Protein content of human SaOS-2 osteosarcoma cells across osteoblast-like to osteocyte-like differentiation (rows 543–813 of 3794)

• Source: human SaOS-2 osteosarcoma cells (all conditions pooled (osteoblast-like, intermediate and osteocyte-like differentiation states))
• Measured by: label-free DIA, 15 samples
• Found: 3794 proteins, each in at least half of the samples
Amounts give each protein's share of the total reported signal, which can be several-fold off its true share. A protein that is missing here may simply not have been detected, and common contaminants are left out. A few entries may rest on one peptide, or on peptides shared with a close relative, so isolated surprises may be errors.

gene_name	protein_name	amount (ppm)	found_in
CPSF1	Cleavage and polyadenylation specificity factor subunit 1	360	15/15
GET3	ATPase GET3	360	15/15
FABP3	Fatty acid-binding protein, heart	360	15/15
ARPC1A	Actin-related protein 2/3 complex subunit 1A	360	15/15
APOE	Apolipoprotein E	360	15/15
SCPEP1	Retinoid-inducible serine carboxypeptidase	360	15/15
HPRT1	Hypoxanthine-guanine phosphoribosyltransferase	360	15/15
ESYT1	Extended synaptotagmin-1	360	15/15
PTGES3	Prostaglandin E synthase 3	360	15/15
DPY30	Protein dpy-30 homolog	360	15/15
F10	Coagulation factor X	360	10/15
CHRAC1	Chromatin accessibility complex protein 1	350	15/15
HSPH1	Heat shock protein 105 kDa	350	15/15
CHERP	Calcium homeostasis endoplasmic reticulum protein	350	15/15
DNM2	Dynamin 2	350	15/15
TMEM63A	Mechanosensitive cation channel TMEM63A	350	13/15
DYNC1I2	Cytoplasmic dynein 1 intermediate chain 2	350	15/15
DPYSL3	Dihydropyrimidinase-related protein 3	350	15/15
MCTS1	Malignant T-cell-amplified sequence 1	350	15/15
CLIC4	Chloride intracellular channel protein 4	350	15/15
EIF5B	Eukaryotic translation initiation factor 5B	350	15/15
H2AC4/H2AC25/H2AC6	Histone H2A type 1-B/E	350	15/15
PPAT	Amidophosphoribosyltransferase	350	15/15
EXOSC6	Exosome complex component MTR3	350	15/15
FILIP1L	Filamin A-interacting protein 1-like	350	14/15
RBM4B	RNA-binding protein 4B	350	13/15
SRP14	Signal recognition particle 14 kDa protein	350	14/15
SCAMP3	Secretory carrier-associated membrane protein 3	350	15/15
C1D	Nuclear nucleic acid-binding protein C1D	340	15/15
EHD4	EH domain-containing protein 4	340	15/15
LETM1	Mitochondrial proton/calcium exchanger protein	340	15/15
RAB10	Ras-related protein Rab-10	340	15/15
ME1	NADP-dependent malic enzyme	340	15/15
RCN3	Reticulocalbin-3	340	15/15
UTRN	Utrophin	340	15/15
NDUFA12	NADH dehydrogenase [ubiquinone] 1 alpha subcomplex subunit 12	340	15/15
ESD	S-formylglutathione hydrolase	340	15/15
STRAP	Serine-threonine kinase receptor-associated protein	340	15/15
TMSB4X	Thymosin beta-4	340	15/15
TMED10	Transmembrane emp24 domain-containing protein 10	340	15/15
C4BPA	C4b-binding protein alpha chain	340	14/15
COL6A1	Collagen alpha-1(VI) chain	340	15/15
MRPL21	Large ribosomal subunit protein bL21m	330	13/15
ALDH9A1	4-trimethylaminobutyraldehyde dehydrogenase	330	15/15
MRPL50	Large ribosomal subunit protein mL50	330	15/15
EXOSC5	Exosome complex component RRP46	330	15/15
NUDT5	ADP-sugar pyrophosphatase	330	15/15
WDR77	Methylosome protein WDR77	330	15/15
SMIM20	Small integral membrane protein 20	330	15/15
CRYZ	Quinone oxidoreductase	330	15/15
ACP1	Low molecular weight phosphotyrosine protein phosphatase	330	15/15
COL5A1	Collagen alpha-1(V) chain	330	15/15
NDUFB4	NADH dehydrogenase [ubiquinone] 1 beta subcomplex subunit 4	330	15/15
NIPSNAP3A	Protein NipSnap homolog 3A	330	15/15
VARS1	Valine--tRNA ligase	330	12/15
SRP72	Signal recognition particle subunit SRP72	330	15/15
NARS1	Asparagine--tRNA ligase, cytoplasmic	330	15/15
SPIN2A/SPIN2B	Spindlin-2A	330	15/15
MCM7	DNA replication licensing factor MCM7	320	15/15
SART1	U4/U6.U5 tri-snRNP-associated protein 1	320	15/15
WDR5	WD repeat-containing protein 5	320	15/15
RPS21	Small ribosomal subunit protein eS21	320	15/15
NPEPPS	Puromycin-sensitive aminopeptidase	320	15/15
RIOX1	Ribosomal oxygenase 1	320	15/15
RPS24	Small ribosomal subunit protein eS24	320	15/15
SUPT4H1	Transcription elongation factor SPT4	320	15/15
FKBP7	Peptidyl-prolyl cis-trans isomerase FKBP7	320	15/15
GSR	Glutathione reductase, mitochondrial	320	15/15
ADH5	Alcohol dehydrogenase class-3	320	15/15
ECI1	Enoyl-CoA delta isomerase 1, mitochondrial	320	14/15
PSMD7	26S proteasome non-ATPase regulatory subunit 7	320	15/15
CD59	CD59 glycoprotein	320	15/15
SPTAN1	Spectrin alpha chain, non-erythrocytic 1	320	15/15
EIF3K	Eukaryotic translation initiation factor 3 subunit K	320	15/15
EPDR1	Mammalian ependymin-related protein 1	320	15/15
TOMM6	Mitochondrial import receptor subunit TOM6 homolog	320	15/15
LRP1	Prolow-density lipoprotein receptor-related protein 1	320	15/15
ATP5PD	ATP synthase peripheral stalk subunit d, mitochondrial	320	15/15
RPL5	Large ribosomal subunit protein uL18	320	15/15
CFL2	Cofilin-2	320	15/15
SAMM50	Sorting and assembly machinery component 50 homolog	320	15/15
RPN1	Dolichyl-diphosphooligosaccharide--protein glycosyltransferase subunit 1	320	15/15
MYO1C	Unconventional myosin-Ic	320	15/15
FHL2	Four and a half LIM domains protein 2	310	15/15
HSPA13	Heat shock 70 kDa protein 13	310	15/15
GMPPB	Mannose-1-phosphate guanylyltransferase catalytic subunit beta	310	15/15
MRPL53	Large ribosomal subunit protein mL53	310	14/15
CREG1	Protein CREG1	310	15/15
FOXK1	Forkhead box protein K1	310	15/15
PAK2	Serine/threonine-protein kinase PAK 2	310	15/15
GMFB	Glia maturation factor beta	310	15/15
LIN7C	Protein lin-7 homolog C	310	15/15
ACAT2	Acetyl-CoA acetyltransferase, cytosolic	310	15/15
NUP62	Nuclear pore glycoprotein p62	310	15/15
UQCC2	Ubiquinol-cytochrome c reductase complex assembly factor 2	310	15/15
EDF1	Endothelial differentiation-related factor 1	310	15/15
COPB1	Coatomer subunit beta	310	15/15
QDPR	Dihydropteridine reductase	310	15/15
MOCS3	Adenylyltransferase and sulfurtransferase MOCS3	310	11/15
SEMA3B	Semaphorin-3B	310	14/15
COPS6	COP9 signalosome complex subunit 6	310	15/15
TMX1	Thioredoxin-related transmembrane protein 1	310	15/15
NCBP1	Nuclear cap-binding protein subunit 1	310	15/15
SPCS3	Signal peptidase complex subunit 3	300	15/15
DNAJB4	DnaJ homolog subfamily B member 4	300	15/15
ETF1	Eukaryotic peptide chain release factor subunit 1	300	15/15
SEPTIN9	Septin-9	300	15/15
ATP1B3	Sodium/potassium-transporting ATPase subunit beta-3	300	15/15
POLR2L	DNA-directed RNA polymerases I, II, and III subunit RPABC5	300	15/15
CD81	CD81 antigen	300	15/15
SNTB1	Beta-1-syntrophin	300	15/15
IGF2BP2	Insulin-like growth factor 2 mRNA-binding protein 2	300	15/15
EIF3D	Eukaryotic translation initiation factor 3 subunit D	300	15/15
COL6A2	Collagen alpha-2(VI) chain	300	15/15
HMGB3	High mobility group protein B3	300	15/15
NDUFB3	NADH dehydrogenase [ubiquinone] 1 beta subcomplex subunit 3	300	15/15
PCNP	PEST proteolytic signal-containing nuclear protein	300	15/15
SRPX	Sushi repeat-containing protein SRPX	300	15/15
UFD1	Ubiquitin recognition factor in ER-associated degradation protein 1	300	15/15
SLC30A7	Zinc transporter 7	300	15/15
HNRNPH1	Heterogeneous nuclear ribonucleoprotein H	300	15/15
KPNA2	Importin subunit alpha-1	300	14/15
SSR4	Translocon-associated protein subunit delta	290	15/15
SNRPB2	U2 small nuclear ribonucleoprotein B''	290	15/15
SPART	Spartin	290	15/15
RRP9	U3 small nucleolar RNA-interacting protein 2	290	15/15
TP53BP1	TP53-binding protein 1	290	15/15
YWHAQ	14-3-3 protein theta	290	15/15
EDC4	Enhancer of mRNA-decapping protein 4	290	15/15
PREP	Prolyl endopeptidase	290	15/15
FAM98B	Protein FAM98B	290	15/15
COPS8	COP9 signalosome complex subunit 8	290	15/15
GTF2A1	Transcription initiation factor IIA subunit 1	290	15/15
PSMD5	26S proteasome non-ATPase regulatory subunit 5	290	15/15
SMC2	Structural maintenance of chromosomes protein 2	290	15/15
HMGCL	Hydroxymethylglutaryl-CoA lyase, mitochondrial	290	15/15
PSMB8	Proteasome subunit beta type-8	290	15/15
PI4KA	Phosphatidylinositol 4-kinase alpha	290	15/15
UQCRQ	Cytochrome b-c1 complex subunit 8	290	14/15
TOP1	DNA topoisomerase 1	290	15/15
B2M	Beta-2-microglobulin	290	15/15
STT3B	Dolichyl-diphosphooligosaccharide--protein glycosyltransferase subunit STT3B	290	15/15
NUP205	Nuclear pore complex protein Nup205	280	15/15
GPKOW	G-patch domain and KOW motifs-containing protein	280	15/15
FAT1	Protocadherin Fat 1	280	15/15
MTAP	S-methyl-5'-thioadenosine phosphorylase	280	15/15
RECQL	ATP-dependent DNA helicase Q1	280	15/15
CORO1B	Coronin-1B	280	15/15
RPL31	Large ribosomal subunit protein eL31	280	15/15
PSPC1	Paraspeckle component 1	280	15/15
PFDN2	Prefoldin subunit 2	280	15/15
EIF3J	Eukaryotic translation initiation factor 3 subunit J	280	15/15
EPHA2	Ephrin type-A receptor 2	280	15/15
TCEA1	Transcription elongation factor A protein 1	280	15/15
PSAP	Prosaposin	280	15/15
CDH15	Cadherin-15	270	15/15
NAGA	Alpha-N-acetylgalactosaminidase	270	15/15
FAF2	FAS-associated factor 2	270	15/15
HINT2	Adenosine 5'-monophosphoramidase HINT2	270	15/15
LAMTOR3	Ragulator complex protein LAMTOR3	270	15/15
RAP2B	Ras-related protein Rap-2b	270	15/15
DNAJA2	DnaJ homolog subfamily A member 2	270	15/15
ERAP1	Endoplasmic reticulum aminopeptidase 1	270	15/15
STX7	Syntaxin-7	270	15/15
RANGAP1	Ran GTPase-activating protein 1	270	15/15
POLR2B	DNA-directed RNA polymerase II subunit RPB2	270	15/15
ENO3	Beta-enolase	270	15/15
TIMM10	Mitochondrial import inner membrane translocase subunit Tim10	270	15/15
MANF	Mesencephalic astrocyte-derived neurotrophic factor	270	15/15
PURB	Transcriptional regulator protein Pur-beta	270	15/15
SLC25A1	Tricarboxylate transport protein, mitochondrial	270	15/15
ENDOG	Endonuclease G, mitochondrial	270	15/15
MYL9	Myosin regulatory light polypeptide 9	270	15/15
PFDN5	Prefoldin subunit 5	270	15/15
CIC	Protein capicua homolog	270	12/15
PRRC1	Protein PRRC1	270	15/15
UBA6	Ubiquitin-like modifier-activating enzyme 6	270	15/15
SCRN1	Secernin-1	270	15/15
GRWD1	Glutamate-rich WD repeat-containing protein 1	270	15/15
SON	Protein SON	270	15/15
RAI14	Ankycorbin	270	15/15
STIP1	Stress-induced-phosphoprotein 1	270	15/15
MT-ATP6	ATP synthase F(0) complex subunit a	270	12/15
DNASE2	Deoxyribonuclease-2-alpha	270	10/15
SMU1	WD40 repeat-containing protein SMU1	270	15/15
NUP155	Nuclear pore complex protein Nup155	270	15/15
AKR1B1	Aldo-keto reductase family 1 member B1	270	15/15
ALDH1B1	Aldehyde dehydrogenase X, mitochondrial	270	15/15
TIAL1	Nucleolysin TIAR	260	15/15
NDUFS5	NADH dehydrogenase [ubiquinone] iron-sulfur protein 5	260	15/15
CHAMP1	Chromosome alignment-maintaining phosphoprotein 1	260	15/15
AARS2	Alanine--tRNA ligase, mitochondrial	260	15/15
HSDL2	Hydroxysteroid dehydrogenase-like protein 2	260	15/15
RAC1	Ras-related C3 botulinum toxin substrate 1	260	15/15
NUP35	Nucleoporin NUP35	260	15/15
PTRH2	Peptidyl-tRNA hydrolase 2, mitochondrial	260	15/15
MDN1	Midasin	260	15/15
SNRPF	Small nuclear ribonucleoprotein F	260	15/15
RAD23B	UV excision repair protein RAD23 homolog B	260	15/15
RUNX2	Runt-related transcription factor	260	15/15
AIMP2	Aminoacyl tRNA synthase complex-interacting multifunctional protein 2	260	15/15
AGL	Glycogen debranching enzyme	260	15/15
NDUFS4	NADH dehydrogenase [ubiquinone] iron-sulfur protein 4, mitochondrial	260	14/15
SREK1	Splicing regulatory glutamic acid and lysine rich protein 1	260	15/15
DTYMK	Thymidylate kinase	260	15/15
NPTN	Neuroplastin	260	14/15
UHRF1	E3 ubiquitin-protein ligase UHRF1	260	15/15
DCTN1	Dynactin subunit 1	260	15/15
NHERF1	Na(+)/H(+) exchange regulatory cofactor NHE-RF1	260	15/15
NAPG	Gamma-soluble NSF attachment protein	260	15/15
BPNT2	Golgi-resident adenosine 3',5'-bisphosphate 3'-phosphatase	260	15/15
ALDH1L2	Mitochondrial 10-formyltetrahydrofolate dehydrogenase	260	15/15
ACADVL	Very long-chain specific acyl-CoA dehydrogenase, mitochondrial	260	15/15
NUCKS1	Nuclear ubiquitous casein and cyclin-dependent kinase substrate 1	260	14/15
GATD3	Glutamine amidotransferase-like class 1 domain-containing protein 3, mitochondrial	260	15/15
ACYP1	Acylphosphatase-1	260	15/15
CNP	2',3'-cyclic-nucleotide 3'-phosphodiesterase	250	15/15
PRKCA	Protein kinase C alpha type	250	15/15
ARHGAP1	Rho GTPase-activating protein 1	250	15/15
RBM15	RNA-binding protein 15	250	15/15
MRPL40	Large ribosomal subunit protein mL40	250	15/15
PSMB5	Proteasome subunit beta type-5	250	15/15
TBCA	Tubulin-specific chaperone A	250	12/15
MRPL11	Large ribosomal subunit protein uL11m	250	15/15
RBM8A	RNA-binding protein 8A	250	15/15
IARS2	Isoleucine--tRNA ligase, mitochondrial	250	15/15
TAX1BP3	Tax1-binding protein 3	250	15/15
POLR2C	DNA-directed RNA polymerase II subunit RPB3	250	15/15
FKBP4	Peptidyl-prolyl cis-trans isomerase FKBP4	250	15/15
PSMB3	Proteasome subunit beta type-3	250	15/15
API5	Apoptosis inhibitor 5	250	15/15
XRCC1	DNA repair protein XRCC1	250	15/15
ECI2	Enoyl-CoA delta isomerase 2	250	14/15
ZC3HC1	Zinc finger C3HC-type protein 1	250	15/15
RRM1	Ribonucleoside-diphosphate reductase large subunit	250	15/15
SPTBN1	Spectrin beta chain, non-erythrocytic 1	250	15/15
SMNDC1	Survival of motor neuron-related-splicing factor 30	240	15/15
SCO1	Protein SCO1 homolog, mitochondrial	240	15/15
ABHD10	Palmitoyl-protein thioesterase ABHD10, mitochondrial	240	15/15
MYOF	Myoferlin	240	15/15
RAB23	Ras-related protein Rab-23	240	15/15
RPL22	Large ribosomal subunit protein eL22	240	15/15
NDUFA6	NADH dehydrogenase [ubiquinone] 1 alpha subcomplex subunit 6	240	15/15
TRIM28	Transcription intermediary factor 1-beta	240	15/15
GSTM3	Glutathione S-transferase Mu 3	240	15/15
HACD3	Very-long-chain (3R)-3-hydroxyacyl-CoA dehydratase 3	240	15/15
PMVK	Phosphomevalonate kinase	240	15/15
RRP1B	Ribosomal RNA processing protein 1 homolog B	240	15/15
TOMM70	Mitochondrial import receptor subunit TOM70	240	15/15
SNX2	Sorting nexin-2	240	15/15
POGZ	Pogo transposable element with ZNF domain	240	15/15
FGFBP2	Fibroblast growth factor-binding protein 2	240	15/15
RTN4	Reticulon-4	240	15/15
GNA13	Guanine nucleotide-binding protein subunit alpha-13	240	15/15
TIMM8B	Mitochondrial import inner membrane translocase subunit Tim8 B	240	15/15
PCBP2	Poly(rC) binding protein 2	240	15/15
ISG20L2	Interferon-stimulated 20 kDa exonuclease-like 2	240	11/15
PTGFRN	Prostaglandin F2 receptor negative regulator	240	15/15
CARHSP1	Calcium-regulated heat-stable protein 1	240	15/15
CAMK2D	Calcium/calmodulin-dependent protein kinase type II subunit delta	240	15/15
CAPZA2	F-actin-capping protein subunit alpha-2	240	15/15
CBX5	Chromobox protein homolog 5	240	15/15
WDR87	WD repeat-containing protein 87	240	15/15
RPS5	Small ribosomal subunit protein uS7	240	15/15
STT3A	Dolichyl-diphosphooligosaccharide--protein glycosyltransferase subunit STT3A	240	15/15
POLE4	DNA polymerase epsilon subunit 4	240	15/15
PPP1R14B	Protein phosphatase 1 regulatory subunit 14B	230	15/15
DPP7	Dipeptidyl peptidase 2	230	15/15
UQCRFS1	Cytochrome b-c1 complex subunit Rieske, mitochondrial	230	15/15
GALNS	N-acetylgalactosamine-6-sulfatase	230	15/15
HUWE1	E3 ubiquitin-protein ligase HUWE1	230	15/15